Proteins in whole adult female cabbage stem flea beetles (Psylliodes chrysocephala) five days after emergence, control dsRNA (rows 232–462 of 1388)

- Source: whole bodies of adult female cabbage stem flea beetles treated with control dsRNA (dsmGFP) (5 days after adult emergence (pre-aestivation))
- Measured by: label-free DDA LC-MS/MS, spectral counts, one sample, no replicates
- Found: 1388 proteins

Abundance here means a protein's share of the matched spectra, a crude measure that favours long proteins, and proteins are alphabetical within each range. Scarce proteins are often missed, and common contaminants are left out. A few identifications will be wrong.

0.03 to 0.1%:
Adenylate kinase (Ak2); RRM domain-containing protein (PSYICH_LOCUS10035); Cathepsin L (PSYICH_LOCUS10168); Cytochrome c1, heme protein, mitochondrial (PSYICH_LOCUS10182); V-type proton ATPase subunit a (PSYICH_LOCUS10200); Ubiquitin-ribosomal protein eS31 fusion protein (PSYICH_LOCUS10367); Digestive cysteine proteinase 1 (PSYICH_LOCUS10372); Voltage-dependent anion-selective channel protein 3 (PSYICH_LOCUS10449); RRM domain-containing protein (PSYICH_LOCUS10482); Large ribosomal subunit protein uL2 (PSYICH_LOCUS1052); 2-hydroxyacyl-CoA lyase (PSYICH_LOCUS10580); thioredoxin-dependent peroxiredoxin (PSYICH_LOCUS10592); Phosphotransferase (PSYICH_LOCUS10601); RNA-binding protein lark (PSYICH_LOCUS10622).
Small ribosomal subunit protein uS2 (PSYICH_LOCUS10625); EF-hand domain-containing protein (PSYICH_LOCUS10773); Enolase-phosphatase E1 (PSYICH_LOCUS10819); ATP synthase subunit gamma (PSYICH_LOCUS10822); Uncharacterized protein (PSYICH_LOCUS10826); Prostaglandin reductase 1 (PSYICH_LOCUS10898); Laminin subunit gamma-1 (PSYICH_LOCUS1094); Ras-related protein Rab-1A (PSYICH_LOCUS10972); Cytosol aminopeptidase domain-containing protein (PSYICH_LOCUS10985); Cysteine proteinase (PSYICH_LOCUS10992); Uncharacterized protein (PSYICH_LOCUS10994); Glucose-methanol-choline oxidoreductase N-terminal domain-containing protein (PSYICH_LOCUS11051); Adenylosuccinate synthetase (PSYICH_LOCUS11060); Peptidyl-prolyl cis-trans isomerase (PSYICH_LOCUS11068).
beta-glucosidase (PSYICH_LOCUS11115); Aldehyde dehydrogenase (PSYICH_LOCUS11293); Histone H2B (PSYICH_LOCUS11340); Putative alpha-L-fucosidase (PSYICH_LOCUS1157); Acetyl-CoA hydrolase (PSYICH_LOCUS1176); Uridine 5'-monophosphate synthase (PSYICH_LOCUS11791); S-(hydroxymethyl)glutathione dehydrogenase (PSYICH_LOCUS11903); Trehalase (PSYICH_LOCUS11942); AMP deaminase (PSYICH_LOCUS11992); Sulfhydryl oxidase (PSYICH_LOCUS12); Cytochrome c oxidase subunit 5A, mitochondrial (PSYICH_LOCUS12015); DUF1907 domain-containing protein (PSYICH_LOCUS12050); GMP synthase (glutamine-hydrolyzing) (PSYICH_LOCUS12116); Enoyl-[acyl-carrier-protein] reductase, mitochondrial (PSYICH_LOCUS12190).
Stress-induced-phosphoprotein 1 (PSYICH_LOCUS12212); Asparagine--tRNA ligase, cytoplasmic (PSYICH_LOCUS12245); Bifunctional glutamate/proline--tRNA ligase (PSYICH_LOCUS12295); SHSP domain-containing protein (PSYICH_LOCUS12577); Actin (PSYICH_LOCUS12888); RNA helicase (PSYICH_LOCUS13022); 3-hydroxyacyl-CoA dehydrogenase type-2 (PSYICH_LOCUS13078); Inter-alpha-trypsin inhibitor heavy chain H4-like (PSYICH_LOCUS13142); AAA+ ATPase domain-containing protein (PSYICH_LOCUS13174); 60S ribosomal protein L7a (PSYICH_LOCUS13198); dynamin GTPase (PSYICH_LOCUS13350); Uncharacterized protein (PSYICH_LOCUS13381); peptidylprolyl isomerase (PSYICH_LOCUS13431); dihydrolipoyllysine-residue acetyltransferase (PSYICH_LOCUS13433).
glutamine--tRNA ligase (PSYICH_LOCUS13446); Uncharacterized protein (PSYICH_LOCUS13462); S-adenosylmethionine synthase (PSYICH_LOCUS13499); Importin subunit alpha (PSYICH_LOCUS13684); long-chain-fatty-acid--CoA ligase (PSYICH_LOCUS13711); carnitine O-palmitoyltransferase (PSYICH_LOCUS13788); Titin (PSYICH_LOCUS13790); Ubiquitin carboxyl-terminal hydrolase (PSYICH_LOCUS13794); Protein transport protein Sec24C (PSYICH_LOCUS13853); Cytochrome b-c1 complex subunit Rieske, mitochondrial (PSYICH_LOCUS13911); cystathionine gamma-lyase (PSYICH_LOCUS1397); Carboxylesterase type B domain-containing protein (PSYICH_LOCUS13980); Carboxylic ester hydrolase (PSYICH_LOCUS13984); Rab GDP dissociation inhibitor (PSYICH_LOCUS1420).
Eukaryotic translation initiation factor 3 subunit M (PSYICH_LOCUS14216); MICOS complex subunit MIC60 (PSYICH_LOCUS14393); Peroxiredoxin-5 (PSYICH_LOCUS14510); Large ribosomal subunit protein eL20 (PSYICH_LOCUS14733); Eukaryotic translation initiation factor 3 subunit E (PSYICH_LOCUS14925); Coatomer subunit alpha (PSYICH_LOCUS14962); Large ribosomal subunit protein uL16 (PSYICH_LOCUS15058); acylaminoacyl-peptidase (PSYICH_LOCUS15112); PCI domain-containing protein (PSYICH_LOCUS15263); Phospholipase A-2-activating protein (PSYICH_LOCUS15306); Fructose-1,6-bisphosphatase isozyme 2 (PSYICH_LOCUS1539); Glucosidase II subunit alpha (PSYICH_LOCUS15423); 26S proteasome non-ATPase regulatory subunit 6 (PSYICH_LOCUS15534); N-acyl-aliphatic-L-amino acid amidohydrolase (PSYICH_LOCUS15695).
Elongation factor Tu (PSYICH_LOCUS1584); Small ribosomal subunit protein uS9 (PSYICH_LOCUS1641); (S)-2-hydroxy-acid oxidase (PSYICH_LOCUS1715); Isocitrate dehydrogenase (PSYICH_LOCUS1869); 3-hydroxyacyl-CoA dehydrogenase (PSYICH_LOCUS1880); SMB domain-containing protein (PSYICH_LOCUS1891); Cytochrome c domain-containing protein (PSYICH_LOCUS1919); Small ribosomal subunit protein uS4 (PSYICH_LOCUS1926); Ubiquitin carboxyl-terminal hydrolase 7 (PSYICH_LOCUS1985); glutathione transferase (PSYICH_LOCUS1989); Pyruvate dehydrogenase E1 component subunit alpha (PSYICH_LOCUS2013); Vacuolar protein sorting-associated protein (PSYICH_LOCUS2073); Elongation factor 1-beta (PSYICH_LOCUS2090); Uncharacterized protein (PSYICH_LOCUS2310).
Enoyl reductase (ER) domain-containing protein (PSYICH_LOCUS2328); Ubiquitin carboxyl-terminal hydrolase (PSYICH_LOCUS233); Probable enoyl-CoA hydratase, mitochondrial (PSYICH_LOCUS2354); Glutamine synthetase (PSYICH_LOCUS2371); Proteasome subunit alpha type (PSYICH_LOCUS2508); Valine--tRNA ligase (PSYICH_LOCUS2540); Thioredoxin domain-containing protein 17 (PSYICH_LOCUS2595); ATP-dependent 6-phosphofructokinase (PSYICH_LOCUS2601); glutathione transferase (PSYICH_LOCUS2702); NADP-dependent oxidoreductase domain-containing protein (PSYICH_LOCUS2771); Small ribosomal subunit protein eS17 (PSYICH_LOCUS2796); glutathione transferase (PSYICH_LOCUS2825); Ferritin (PSYICH_LOCUS2826); Inorganic pyrophosphatase (PSYICH_LOCUS2874).
glutathione transferase (PSYICH_LOCUS2917); Uncharacterized protein (PSYICH_LOCUS2959); Transferrin-like domain-containing protein (PSYICH_LOCUS2989); AAA+ ATPase domain-containing protein (PSYICH_LOCUS3124); Prohibitin (PSYICH_LOCUS3127); Nucleosome assembly protein 1-like 1 (PSYICH_LOCUS3152); RRM domain-containing protein (PSYICH_LOCUS3163); Carboxylic ester hydrolase (PSYICH_LOCUS3171); Uncharacterized protein (PSYICH_LOCUS3200); Uncharacterized protein (PSYICH_LOCUS3231); Uncharacterized protein (PSYICH_LOCUS3281); 26S proteasome non-ATPase regulatory subunit 13 (PSYICH_LOCUS3380); Eukaryotic translation initiation factor 3 subunit C (PSYICH_LOCUS3483); 40S ribosomal protein S8 (PSYICH_LOCUS3576).
Cytokine-like nuclear factor N-PAC (PSYICH_LOCUS3594); Succinate dehydrogenase [ubiquinone] iron-sulfur subunit, mitochondrial (PSYICH_LOCUS3738); RNA helicase (PSYICH_LOCUS380); Succinyl-CoA:3-ketoacid-coenzyme A transferase (PSYICH_LOCUS3813); Electron transfer flavoprotein-ubiquinone oxidoreductase (PSYICH_LOCUS3853); Lysine--tRNA ligase (PSYICH_LOCUS4064); UDP-glucose:glycoprotein glucosyltransferase (PSYICH_LOCUS4125); Glucose-6-phosphate 1-dehydrogenase (PSYICH_LOCUS4146); Fimbrin (PSYICH_LOCUS4204); Chitin-binding type-2 domain-containing protein (PSYICH_LOCUS423); transketolase (PSYICH_LOCUS4261); Gelsolin-like domain-containing protein (PSYICH_LOCUS4368); Elongation factor 1-delta (PSYICH_LOCUS4409); Adenylosuccinate lyase (PSYICH_LOCUS4437).
Isopropylmalate dehydrogenase-like domain-containing protein (PSYICH_LOCUS4458); Phosphoglycerate mutase (PSYICH_LOCUS4495); Glycoside hydrolase family 31 (PSYICH_LOCUS4516); Xaa-Pro dipeptidase (PSYICH_LOCUS4536); Uroporphyrinogen decarboxylase (PSYICH_LOCUS4546); Succinate--CoA ligase (PSYICH_LOCUS4622); Succinate--CoA ligase (PSYICH_LOCUS4634); AP-2 complex subunit alpha (PSYICH_LOCUS4637); 14-3-3 protein zeta (PSYICH_LOCUS4650); Large ribosomal subunit protein uL6 (PSYICH_LOCUS4786); Beta-ureidopropionase (PSYICH_LOCUS4799); Insulin-degrading enzyme (PSYICH_LOCUS4806); Cytochrome P450 (PSYICH_LOCUS4892); Heat shock protein 70 (PSYICH_LOCUS4921).
ribose-phosphate diphosphokinase (PSYICH_LOCUS4971); Hypoxia up-regulated protein 1 (PSYICH_LOCUS4985); Uncharacterized protein (PSYICH_LOCUS5004); Peptidase M20 dimerisation domain-containing protein (PSYICH_LOCUS504); Band 7 domain-containing protein (PSYICH_LOCUS507); AAA+ ATPase domain-containing protein (PSYICH_LOCUS5136); Tyrosine--tRNA ligase (PSYICH_LOCUS5367); Glucosylceramidase (PSYICH_LOCUS5374); Coatomer subunit beta' (PSYICH_LOCUS5476); Cytochrome P450 (PSYICH_LOCUS5526); Small ribosomal subunit protein uS13 (PSYICH_LOCUS554); Epoxide hydrolase (PSYICH_LOCUS5560); fumarate hydratase (PSYICH_LOCUS5614); ABC-type glutathione-S-conjugate transporter (PSYICH_LOCUS5655).
DnaJ homolog subfamily A member 1 (PSYICH_LOCUS5665); Nidogen (PSYICH_LOCUS5710); SMP-30/Gluconolactonase/LRE-like region domain-containing protein (PSYICH_LOCUS5848); Glutamate--cysteine ligase (PSYICH_LOCUS5878); 60S ribosomal protein L11 (PSYICH_LOCUS5900); Chitinase II/V-like catalytic domain-containing protein (PSYICH_LOCUS5929); NADH dehydrogenase [ubiquinone] flavoprotein 1, mitochondrial (PSYICH_LOCUS5949); Glycerol-3-phosphate dehydrogenase (PSYICH_LOCUS5953); Cold-shock domain-containing protein (PSYICH_LOCUS6007); 10 kDa heat shock protein, mitochondrial (PSYICH_LOCUS6026); NADP-dependent oxidoreductase domain-containing protein (PSYICH_LOCUS6027); 26S proteasome regulatory subunit 8 (PSYICH_LOCUS6062); long-chain-fatty-acid--CoA ligase (PSYICH_LOCUS6098); Pathogenesis-related protein 5-like (PSYICH_LOCUS6221).
Importin N-terminal domain-containing protein (PSYICH_LOCUS637); Calponin-homology (CH) domain-containing protein (PSYICH_LOCUS6428); NADP-dependent oxidoreductase domain-containing protein (PSYICH_LOCUS6435); Lon protease homolog (PSYICH_LOCUS650); Thymidylate synthase (PSYICH_LOCUS6536); beta-glucosidase (PSYICH_LOCUS654); aldehyde dehydrogenase (NAD(+)) (PSYICH_LOCUS6667); dihydropyrimidinase (PSYICH_LOCUS6754); Uncharacterized protein (PSYICH_LOCUS6839); threonine--tRNA ligase (PSYICH_LOCUS6864); Superoxide dismutase (PSYICH_LOCUS7006); CRAL-TRIO domain-containing protein (PSYICH_LOCUS7329); CRAL-TRIO domain-containing protein (PSYICH_LOCUS7455); Farnesoic acid O-methyl transferase domain-containing protein (PSYICH_LOCUS7491).
Uncharacterized protein (PSYICH_LOCUS75); Luciferin 4-monooxygenase (PSYICH_LOCUS7509); NodB homology domain-containing protein (PSYICH_LOCUS761); NADH dehydrogenase [ubiquinone] flavoprotein 2, mitochondrial (PSYICH_LOCUS7637); Sidoreflexin (PSYICH_LOCUS7714); Asparagine synthetase [glutamine-hydrolyzing] (PSYICH_LOCUS772); TOG domain-containing protein (PSYICH_LOCUS787); BRO1 domain-containing protein (PSYICH_LOCUS7960); Dipeptidyl peptidase 3 (PSYICH_LOCUS7963); DZF domain-containing protein (PSYICH_LOCUS7988); Uncharacterized protein (PSYICH_LOCUS8387); ATP-binding cassette sub-family E member 1 (PSYICH_LOCUS8465); Regucalcin (PSYICH_LOCUS8466); Peptidase M1 leukotriene A4 hydrolase/aminopeptidase C-terminal domain-containing protein (PSYICH_LOCUS8474).
thioredoxin-disulfide reductase (NADPH) (PSYICH_LOCUS8574); Succinate--CoA ligase (PSYICH_LOCUS8601); S-formylglutathione hydrolase (PSYICH_LOCUS8679); Glycogen [starch] synthase (PSYICH_LOCUS8756); Mitochondrial glutamate carrier 2 (PSYICH_LOCUS8794); PCI domain-containing protein (PSYICH_LOCUS8796); 1-Cys peroxiredoxin (PSYICH_LOCUS8842); 40S ribosomal protein S4 (PSYICH_LOCUS8895); Translationally-controlled tumor protein homolog (PSYICH_LOCUS9064); Bleomycin hydrolase (PSYICH_LOCUS9097); Maternal protein exuperantia (PSYICH_LOCUS9184); Acetyl-coenzyme A synthetase (PSYICH_LOCUS9216); PDZ domain-containing protein (PSYICH_LOCUS9258); Adenylate kinase (PSYICH_LOCUS9274).
Ankyrin-2 (PSYICH_LOCUS9290); Serpin domain-containing protein (PSYICH_LOCUS9422); C2H2-type domain-containing protein (PSYICH_LOCUS9423); formyltetrahydrofolate dehydrogenase (PSYICH_LOCUS9566); Lipid storage droplets surface-binding protein 1 (PSYICH_LOCUS9764); Fatty acid-binding protein, muscle (PSYICH_LOCUS9855); Carboxylic ester hydrolase (PSYICH_LOCUS9872).